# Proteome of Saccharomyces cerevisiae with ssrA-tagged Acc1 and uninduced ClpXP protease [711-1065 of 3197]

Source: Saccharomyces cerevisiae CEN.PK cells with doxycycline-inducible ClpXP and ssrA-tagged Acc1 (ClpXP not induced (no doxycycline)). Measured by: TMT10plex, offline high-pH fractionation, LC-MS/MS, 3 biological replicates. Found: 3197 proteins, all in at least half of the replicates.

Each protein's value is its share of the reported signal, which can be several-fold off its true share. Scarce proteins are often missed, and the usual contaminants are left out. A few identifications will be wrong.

RNA-binding protein SRO9 (SRO9): 320 ppm; Phosphatidylinositol-3-phosphatase SAC1 (SAC1): 320 ppm; UBX domain-containing protein 7 (UBX7): 320 ppm; ATP synthase subunit 5, mitochondrial (ATP5): 320 ppm; Homoserine kinase (THR1): 320 ppm; C-4 methylsterol oxidase ERG25 (ERG25): 310 ppm; Protein transport protein SBH1 (SBH1): 310 ppm; tRNA (32-2'-O)-methyltransferase regulator TRM732 (TRM732): 310 ppm; Exosome complex exonuclease DIS3 (DIS3): 310 ppm; Meiotic sister-chromatid recombination protein 6, mitochondrial (MSC6): 310 ppm; Transposon Ty2-LR1 Gag-Pol polyprotein (TY2B-LR1): 310 ppm; Uncharacterized protein YGR111W (YGR111W): 310 ppm; Phosphatidylinositol 4-kinase STT4 (STT4): 310 ppm; tRNA (guanine(9)-N1)-methyltransferase (TRM10): 310 ppm; Antiviral helicase SKI2 (SKI2): 310 ppm; Heat shock protein homolog SSE2 (SSE2): 310 ppm; Coatomer subunit delta (RET2): 310 ppm; U3 small nucleolar RNA-associated protein 15 (UTP15): 310 ppm.
Protein EMP47 (EMP47): 310 ppm; Ribonucleoside-diphosphate reductase small chain 1 (RNR2): 310 ppm; DNA-directed RNA polymerase III subunit RPC1 (RPO31): 310 ppm; Protein TBF1 (TBF1): 310 ppm; Superoxide dismutase [Cu-Zn] (SOD1): 310 ppm; Actin cytoskeleton-regulatory complex protein END3 (END3): 310 ppm; tRNA-dihydrouridine(47) synthase [NAD(P)(+)] (DUS3): 310 ppm; Suppressor protein SRP40 (SRP40): 310 ppm; Transcriptional modulator WTM1 (WTM1): 300 ppm; ATP-dependent RNA helicase DHH1 (DHH1): 300 ppm; DNA repair and recombination protein RAD52 (RAD52): 300 ppm; Probable ATP-dependent permease (ADP1): 300 ppm; Protein HLJ1 (HLJ1): 300 ppm; Vacuolar protein sorting/targeting protein VPS10 (PEP1): 300 ppm; Exocyst complex component SEC8 (SEC8): 300 ppm; Ubiquitin carboxyl-terminal hydrolase 2 (UBP2): 300 ppm; KRR1 small subunit processome component (KRR1): 300 ppm; ER-derived vesicles protein ERV29 (ERV29): 300 ppm.
U3 small nucleolar RNA-associated protein 5 (UTP5): 300 ppm; Protein CWH43 (CWH43): 300 ppm; Intracellular protein transport protein USO1 (USO1): 300 ppm; DNA replication licensing factor MCM3 (MCM3): 300 ppm; Protein MAK16 (MAK16): 300 ppm; tRNA (guanine(37)-N(1))-methyltransferase (TRM5): 300 ppm; FK506-binding protein 4 (FPR4): 300 ppm; Large ribosomal subunit protein eL8B (RPL8B): 300 ppm; 26S proteasome regulatory subunit RPN9 (RPN9): 300 ppm; tRNA dimethylallyltransferase (MOD5): 300 ppm; Potassium-activated aldehyde dehydrogenase, mitochondrial (ALD4): 300 ppm; 60S ribosome subunit biogenesis protein NIP7 (NIP7): 300 ppm; Phospholipid-transporting ATPase DNF1 (DNF1): 300 ppm; Geranylgeranyl transferase type-2 subunit alpha (BET4): 300 ppm; Peroxiredoxin DOT5 (DOT5): 300 ppm; 1,3-beta-glucanosyltransferase GAS5 (GAS5): 300 ppm; Translocation protein SEC66 (SEC66): 300 ppm; S-adenosyl-L-methionine-dependent tRNA 4-demethylwyosine synthase (TYW1): 300 ppm.
S-adenosylmethionine synthase 1 (SAM1): 300 ppm; Heat shock protein SSA2 (SSA2): 300 ppm; Glutamate--cysteine ligase (GSH1): 290 ppm; Cytochrome b-c1 complex subunit 2, mitochondrial (QCR2): 290 ppm; Orotate phosphoribosyltransferase 1 (URA5): 290 ppm; tRNA-dihydrouridine(16/17) synthase [NAD(P)(+)] (DUS1): 290 ppm; Serine/arginine (SR)-type shuttling mRNA binding protein GBP2 (GBP2): 290 ppm; Proteasome subunit beta type-5 (PRE2): 290 ppm; La protein homolog (LHP1): 290 ppm; Calcium/calmodulin-dependent protein kinase II (CMK2): 290 ppm; Phosphoserine phosphatase (SER2): 290 ppm; Chitin synthase 3 (CHS3): 290 ppm; Large ribosomal subunit protein mL67 (MHR1): 290 ppm; Glucan endo-1,3-beta-D-glucosidase 2 (ACF2): 290 ppm; Large ribosomal subunit protein bL27m (MRP7): 290 ppm; LSM complex subunit LSM4 (LSM4): 290 ppm; Ran-specific GTPase-activating protein 1 (YRB1): 290 ppm; Golgin IMH1 (IMH1): 290 ppm.
Protein BMH2 (BMH2): 290 ppm; Dolichyl-phosphate-mannose--protein mannosyltransferase 4 (PMT4): 290 ppm; Trehalose synthase complex regulatory subunit TPS3 (TPS3): 290 ppm; Ribosome-recycling factor, mitochondrial (RRF1): 290 ppm; SAGA complex/transcription factor TFIID complex subunit TAF6 (TAF6): 290 ppm; GTP-binding protein RHO1 (RHO1): 290 ppm; Lipoyl synthase, mitochondrial (LIP5): 290 ppm; PX domain-containing protein LEC1 (LEC1): 290 ppm; Putative ATP-dependent RNA helicase YLR419W (YLR419W): 290 ppm; Nucleoporin NUP157 (NUP157): 290 ppm; Pre-rRNA-processing protein RIX1 (RIX1): 290 ppm; Phosphoglucomutase 1 (PGM1): 290 ppm; Vacuolar protein sorting-associated protein 9 (VPS9): 290 ppm; Mediator of RNA polymerase II transcription subunit 14 (RGR1): 290 ppm; Malate dehydrogenase, peroxisomal (MDH3): 290 ppm; Alpha-1,2 mannosyltransferase KTR1 (KTR1): 280 ppm; Ribosome production factor 1 (RPF1): 280 ppm; LETM1 domain-containing protein YLH47, mitochondrial (YLH47): 280 ppm.
Protein DOA1 (DOA1): 280 ppm; Phenylalanine--tRNA ligase beta subunit (FRS1): 280 ppm; Protein-lysine N-methyltransferase EFM5 (EFM5): 280 ppm; Casein kinase I homolog HRR25 (HRR25): 280 ppm; Nucleoporin NUP170 (NUP170): 280 ppm; 2-oxoglutarate dehydrogenase, mitochondrial (KGD1): 280 ppm; GTPase-activating protein BEM2/IPL2 (BEM2): 280 ppm; Saccharopine dehydrogenase [NADP(+), L-glutamate-forming] (LYS9): 280 ppm; Small ribosomal subunit protein mS45 (MRPS35): 280 ppm; Vacuolar protein sorting-associated protein 16 (VPS16): 280 ppm; Aspartate aminotransferase, mitochondrial (AAT1): 280 ppm; Cu(2+) suppressing and bleomycin sensitive protein 1 (CUB1): 280 ppm; Protein FMP27, mitochondrial (FMP27): 280 ppm; Cell division control protein 53 (CDC53): 280 ppm; tRNA threonylcarbamoyladenosine dehydratase 2 (TCD2): 280 ppm; ATP-dependent RNA helicase DRS1 (DRS1): 280 ppm; Structural maintenance of chromosomes protein 2 (SMC2): 280 ppm; Putative guanine nucleotide-exchange factor SED4 (SED4): 280 ppm.
Actin-related protein 2/3 complex subunit 1 (ARC40): 280 ppm; Cell division control protein 25 (CDC25): 280 ppm; Iron transporter SMF3 (SMF3): 280 ppm; Histidinol-phosphate aminotransferase (HIS5): 280 ppm; Inner nuclear membrane protein SRC1 (SRC1): 280 ppm; Superkiller protein 3 (SKI3): 280 ppm; Adenylyl cyclase-associated protein (SRV2): 280 ppm; Eukaryotic translation initiation factor 4E (CDC33): 280 ppm; Diphthine methyl ester synthase (DPH5): 280 ppm; Protein EFR3 (EFR3): 280 ppm; Probable mannosyltransferase KTR3 (KTR3): 280 ppm; Large ribosomal subunit protein mL49 (IMG2): 280 ppm; Nucleoporin NUP145 (NUP145): 280 ppm; DNA primase small subunit (PRI1): 280 ppm; Golgi to ER traffic protein 4 (GET4): 280 ppm; 60S ribosome subunit biogenesis protein NOP8 (NOP8): 270 ppm; Transcription elongation factor S-II (DST1): 270 ppm; tRNA(Thr) (cytosine(32)-N(3))-methyltransferase (ABP140): 270 ppm.
Heme A synthase COX15 (COX15): 270 ppm; Deoxyuridine 5'-triphosphate nucleotidohydrolase (DUT1): 270 ppm; SEC14 cytosolic factor (SEC14): 270 ppm; Alpha-mannosidase (AMS1): 270 ppm; 3-isopropylmalate dehydrogenase (LEU2): 270 ppm; U3 small nucleolar RNA-associated protein 8 (UTP8): 270 ppm; Ubiquitin carboxyl-terminal hydrolase 1 (UBP1): 270 ppm; Protein KRI1 (KRI1): 270 ppm; Conserved oligomeric Golgi complex subunit 3 (COG3): 270 ppm; Translocation protein SEC62 (SEC62): 270 ppm; Diphosphomevalonate decarboxylase (MVD1): 270 ppm; Histone H2A.1 (HTA1): 270 ppm; Ribosome-interacting GTPase 2 (RBG2): 270 ppm; Endochitinase (CTS1): 270 ppm; Lanosterol 14-alpha demethylase CYP51 (ERG11): 270 ppm; RNA polymerase-associated protein RTF1 (RTF1): 270 ppm; Proteasome subunit beta type-2 (PUP1): 270 ppm; Dipeptidyl aminopeptidase A (STE13): 270 ppm.
Epsin-5 (ENT5): 270 ppm; Vacuolar protein sorting-associated protein 4 (VPS4): 270 ppm; Vacuolar transporter chaperone complex subunit 1 (VTC1): 270 ppm; Inosine triphosphate pyrophosphatase (HAM1): 270 ppm; Protein disulfide-isomerase (PDI1): 270 ppm; E3 ubiquitin-protein ligase UBR1 (UBR1): 270 ppm; AP-3 complex subunit delta (APL5): 260 ppm; ER membrane protein complex subunit 1 (EMC1): 260 ppm; Phosphoribosylaminoimidazole carboxylase (ADE2): 260 ppm; Exocyst complex component SEC15 (SEC15): 260 ppm; Methyltransferase OMS1, mitochondrial (OMS1): 260 ppm; Inosine-5'-monophosphate dehydrogenase 4 (IMD4): 260 ppm; Multiple RNA-binding domain-containing protein 1 (MRD1): 260 ppm; Vacuolar basic amino acid transporter 4 (VBA4): 260 ppm; Protein ERP3 (ERP3): 260 ppm; Proteasome subunit alpha type-4 (PRE6): 260 ppm; Probable secreted beta-glucosidase SIM1 (SIM1): 260 ppm; Chromatin modification-related protein EAF3 (EAF3): 260 ppm.
Trafficking protein particle complex subunit 33 (TRS33): 260 ppm; Carbamoyl phosphate synthase arginine-specific small chain (CPA1): 260 ppm; DNA-directed RNA polymerase, mitochondrial (RPO41): 260 ppm; Deoxyribonuclease Tat-D (YBL055C): 260 ppm; ADP-ribosylation factor-binding protein GGA2 (GGA2): 260 ppm; Fe-S cluster assembly protein DRE2 (DRE2): 260 ppm; UPF0587 protein YCR090C (YCR090C): 260 ppm; Cholinephosphotransferase 1 (CPT1): 260 ppm; DNA polymerase epsilon catalytic subunit A (POL2): 260 ppm; Small ribosomal subunit protein uS5m (MRPS5): 260 ppm; Protein disulfide isomerase MPD2 (MPD2): 260 ppm; Large ribosomal subunit protein mL38 (MRPL35): 260 ppm; Ribosome biogenesis protein TSR1 (TSR1): 260 ppm; Delta(14)-sterol reductase ERG24 (ERG24): 260 ppm; Uncharacterized protein YPR148C (YPR148C): 260 ppm; Large ribosomal subunit protein uL4B (RPL4B): 260 ppm; Protein transport protein SEC31 (SEC31): 260 ppm; Peroxiredoxin PRX1, mitochondrial (PRX1): 260 ppm.
26S proteasome subunit RPT4 (RPT4): 260 ppm; Chitin synthase 1 (CHS1): 260 ppm; Uroporphyrinogen decarboxylase (HEM12): 260 ppm; Methylthioribose-1-phosphate isomerase (MRI1): 260 ppm; Guanine nucleotide-exchange factor SEC12 (SEC12): 260 ppm; Protein SSD1 (SSD1): 260 ppm; Phosphoribosylaminoimidazole-succinocarboxamide synthase (ADE1): 260 ppm; NADH-cytochrome b5 reductase 2 (MCR1): 250 ppm; Small ribosomal subunit protein bS18m (RSM18): 250 ppm; CCR4-Not complex 3'-5'-exoribonuclease subunit Ccr4 (CCR4): 250 ppm; Phospho-2-dehydro-3-deoxyheptonate aldolase, phenylalanine-inhibited (ARO3): 250 ppm; U3 small nucleolar RNA-associated protein 7 (UTP7): 250 ppm; Pre-rRNA-processing protein PNO1 (PNO1): 250 ppm; Translation initiation factor eIF2B subunit delta (GCD2): 250 ppm; Phosphoribosylformylglycinamidine synthase (ADE6): 250 ppm; Guanylate kinase (GUK1): 250 ppm; NADPH-dependent 1-acyldihydroxyacetone phosphate reductase (AYR1): 250 ppm; Glucose-6-phosphate 1-epimerase (YMR099C): 250 ppm.
Uncharacterized vacuolar membrane protein YNL115C (YNL115C): 250 ppm; Protein SVP26 (SVP26): 250 ppm; General negative regulator of transcription subunit 3 (NOT3): 250 ppm; Congo red hypersensitive protein 2 (UTR2): 250 ppm; Aminopeptidase 2, mitochondrial (APE2): 250 ppm; Trehalose-phosphatase (TPS2): 250 ppm; UV excision repair protein RAD23 (RAD23): 250 ppm; Ribosome-interacting GTPase 1 (RBG1): 250 ppm; ABC transporter ATP-binding protein ARB1 (ARB1): 250 ppm; Epsin-3 (ENT3): 250 ppm; Polyphosphatase (PPX1): 250 ppm; Ubiquitin carboxyl-terminal hydrolase 6 (UBP6): 250 ppm; High-affinity glucose transporter HXT2 (HXT2): 250 ppm; Phosphatidate cytidylyltransferase (CDS1): 250 ppm; Choline kinase (CKI1): 240 ppm; Cell division control protein 3 (CDC3): 240 ppm; Putative N-terminal acetyltransferase 2 (NAT2): 240 ppm; Polyphosphatidylinositol phosphatase INP53 (INP53): 240 ppm.
Ribosome biogenesis protein SLX9 (SLX9): 240 ppm; Probable circularly permuted 1,3-beta-glucanase YJL171C (TOH1): 240 ppm; Nuclear control of ATPase protein 2 (NCA2): 240 ppm; Something about silencing protein 10 (SAS10): 240 ppm; Fatty aldehyde dehydrogenase HFD1 (HFD1): 240 ppm; Large ribosomal subunit protein uL16m (MRPL16): 240 ppm; Cyclin-dependent kinase 1 (CDC28): 240 ppm; Altered inheritance of mitochondria protein 21 (AIM21): 240 ppm; Iron-sulfur clusters transporter ATM1, mitochondrial (ATM1): 240 ppm; Protein PDC2 (PDC2): 240 ppm; Ribosomal RNA-processing protein 1 (RRP1): 240 ppm; Nucleolar complex-associated protein 3 (NOC3): 240 ppm; Ribosome biogenesis protein 15 (NOP15): 240 ppm; Phosphatidylinositol transfer protein PDR16 (PDR16): 240 ppm; Uncharacterized membrane protein YGR026W (YGR026W): 240 ppm; Actin-related protein 5 (ARP5): 240 ppm; Ceramide-binding protein SVF1 (SVF1): 240 ppm; Serine palmitoyltransferase 2 (LCB2): 240 ppm.
Uncharacterized membrane protein YML131W (YML131W): 240 ppm; Pyridoxamine 5'-phosphate oxidase (PDX3): 240 ppm; tRNA (cytidine(32)/guanosine(34)-2'-O)-methyltransferase (TRM7): 240 ppm; Coronin-like protein (CRN1): 240 ppm; Protein TMA108 (TMA108): 240 ppm; Endoplasmic reticulum transmembrane protein 1 (YET1): 240 ppm; Putative ATP-dependent RNA helicase ECM32 (ECM32): 240 ppm; Translation machinery-associated protein 64 (TMA64): 240 ppm; Homocitrate dehydratase, mitochondrial (ACO2): 240 ppm; Vacuolar aminopeptidase 1 (APE1): 240 ppm; Transcription initiation factor TFIID subunit 2 (TAF2): 240 ppm; Antiviral protein SKI8 (SKI8): 240 ppm; MICOS complex subunit MIC27 (MIC27): 240 ppm; RNA annealing protein YRA2 (YRA2): 240 ppm; [PIN+] prion protein RNQ1 (RNQ1): 230 ppm; N-alpha-acetyltransferase 35, NatC auxiliary subunit (MAK10): 230 ppm; Centromere-binding protein 1 (CBF1): 230 ppm; Mitochondrial inner membrane protein OXA1 (OXA1): 230 ppm.
Protein FMP42 (FMP42): 230 ppm; Putative carboxymethylenebutenolidase (YDL086W): 230 ppm; Protein DOM34 (DOM34): 230 ppm; Alpha-glucosidase MAL32 (MAL32): 230 ppm; T-complex protein 1 subunit theta (CCT8): 230 ppm; Actin (ACT1): 230 ppm; Tricalbin-2 (TCB2): 230 ppm; S-adenosylmethionine permease SAM3 (SAM3): 230 ppm; Lysine-specific permease (LYP1): 230 ppm; Seventh homolog of septin 1 (SHS1): 230 ppm; Very-long-chain enoyl-CoA reductase (TSC13): 230 ppm; DNA repair and recombination protein RDH54 (RDH54): 230 ppm; RNA exonuclease NGL2 (NGL2): 230 ppm; Large ribosomal subunit protein eL24A (RPL24A): 230 ppm; UTP--glucose-1-phosphate uridylyltransferase (UGP1): 230 ppm; Medium-chain fatty acid ethyl ester synthase/esterase 2 (EHT1): 230 ppm; Mitochondrial import inner membrane translocase subunit TIM50 (TIM50): 230 ppm; COPII coat assembly protein SEC16 (SEC16): 230 ppm.
Protein-lysine N-methyltransferase EFM1 (EFM1): 230 ppm; Asparagine synthetase [glutamine-hydrolyzing] 2 (ASN2): 230 ppm; Alanine/arginine aminopeptidase (AAP1): 230 ppm; BTB/POZ domain-containing protein YLR108C (YLR108C): 230 ppm; Protein transport protein SEC1 (SEC1): 230 ppm; Protein CFT1 (CFT1): 230 ppm; Bud site selection protein 22 (BUD22): 230 ppm; Lysophospholipase NTE1 (NTE1): 230 ppm; Regulator of Ty1 transposition protein 107 (RTT107): 230 ppm; Cysteine proteinase 1, mitochondrial (LAP3): 230 ppm; Translation initiation factor eIF2B subunit alpha (GCN3): 230 ppm; Cysteine desulfurase, mitochondrial (NFS1): 230 ppm; Putative zinc metalloproteinase YIL108W (YIL108W): 230 ppm; Ribosomal RNA-processing protein 15 (RRP15): 230 ppm; Monoglyceride lipase (YJU3): 230 ppm; Exocyst complex component SEC5 (SEC5): 220 ppm; 5'-3' exoribonuclease 2 (RAT1): 220 ppm; ATP-dependent helicase FUN30 (FUN30): 220 ppm.
E3 ubiquitin-protein ligase RSP5 (RSP5): 220 ppm; Oligomycin resistance ATP-dependent permease YOR1 (YOR1): 220 ppm; Delta(24(24(1)))-sterol reductase ERG4 (ERG4): 220 ppm; Large ribosomal subunit protein uL30m (MRPL33): 220 ppm; DNA topoisomerase 1 (TOP1): 220 ppm; Low-affinity glucose transporter HXT1 (HXT1): 220 ppm; Fatty acid elongase 2 (ELO2): 220 ppm; Heat shock protein SSA4 (SSA4): 220 ppm; SWI/SNF chromatin-remodeling complex subunit SWI1 (SWI1): 220 ppm; Nonsense-mediated mRNA decay protein 5 (NMD5): 220 ppm; Phospholipid-transporting ATPase accessory subunit CDC50 (CDC50): 220 ppm; Ergosterol biosynthetic protein 28 (ERG28): 220 ppm; Probable kynurenine--oxoglutarate transaminase BNA3 (BNA3): 220 ppm; Protein SST2 (SST2): 220 ppm; Ribosomal RNA-processing protein 17 (RRP17): 220 ppm; Actin-related protein 4 (ARP4): 220 ppm; Protein ERP1 (ERP1): 220 ppm; 2-acyl-1-lysophosphatidylinositol acyltransferase (CST26): 220 ppm.
Hsp70 nucleotide exchange factor FES1 (FES1): 220 ppm; Transcriptional regulatory protein SIN3 (SIN3): 220 ppm; U3 small nucleolar RNA-associated protein 11 (UTP11): 220 ppm; Mitochondrial glycine transporter YMC1 (YMC1): 220 ppm; Methylenetetrahydrofolate reductase 2 (MET13): 220 ppm; Ribosome biogenesis protein BRX1 (BRX1): 220 ppm; DnaJ-related protein SCJ1 (SCJ1): 220 ppm; Ribonucleoside-diphosphate reductase small chain 2 (RNR4): 220 ppm; Ribosome biogenesis protein NOP53 (NOP53): 210 ppm; Carrier protein YMC2, mitochondrial (YMC2): 210 ppm; Mannan polymerase I complex VAN1 subunit (VAN1): 210 ppm; SRP-independent targeting protein 3 (PHO88): 210 ppm; Ribosome biogenesis protein NSA2 (NSA2): 210 ppm; Cop9 signalosome complex subunit 12 (CSN12): 210 ppm; Nucleoporin NUP57 (NUP57): 210 ppm; GTP-binding protein YPT31/YPT8 (YPT31): 210 ppm; Peroxisomal biogenesis factor 3 (PEX3): 210 ppm; Retrograde regulation protein 2 (RTG2): 210 ppm.
Chromatin structure-remodeling complex protein RSC58 (RSC58): 210 ppm; Importin alpha re-exporter (CSE1): 210 ppm; Probable metalloprotease ARX1 (ARX1): 210 ppm; Delta-1-pyrroline-5-carboxylate dehydrogenase, mitochondrial (PUT2): 210 ppm; Uncharacterized protein YLR287C (YLR287C): 210 ppm; ARF guanine-nucleotide exchange factor 2 (GEA2): 210 ppm; V-type proton ATPase subunit C (VMA5): 210 ppm; Large ribosomal subunit protein bL19m (IMG1): 210 ppm; PAB1-binding protein 1 (PBP1): 210 ppm; Putative glucokinase-2 (EMI2): 210 ppm; m7GpppX diphosphatase (DCS1): 210 ppm; Vacuolar membrane protein PEP3 (PEP3): 210 ppm; 3-keto-steroid reductase ERG27 (ERG27): 210 ppm; Cytoplasmic 60S subunit biogenesis factor REH1 (REH1): 210 ppm; Vacuolar basic amino acid transporter 1 (VBA1): 210 ppm; NPC intracellular sterol transporter 1-related protein 1 (NCR1): 210 ppm; Large ribosomal subunit protein uL22m (MRPL22): 210 ppm; RNA-binding protein RMD9, mitochondrial (RMD9): 210 ppm.
Sterol esterase 1 (YEH1): 210 ppm; 4-aminobutyrate aminotransferase (UGA1): 210 ppm; tRNA (guanine-N(7)-)-methyltransferase (TRM8): 210 ppm; Serine/threonine-protein kinase BUR1 (SGV1): 210 ppm; Vacuolar protein 8 (VAC8): 200 ppm; Maintenance of telomere capping protein 1 (MTC1): 200 ppm; Succinate dehydrogenase [ubiquinone] iron-sulfur subunit, mitochondrial (SDH2): 200 ppm; Heat shock protein 70 homolog LHS1 (LHS1): 200 ppm; Protein PXR1 (PXR1): 200 ppm; Signal peptidase complex subunit 3 (SPC3): 200 ppm; Cytoplasmic export protein 1 (CEX1): 200 ppm; Phosphatidylinositol transfer protein CSR1 (CSR1): 200 ppm; Altered inheritance of mitochondria protein 18, mitochondrial (AIM18): 200 ppm.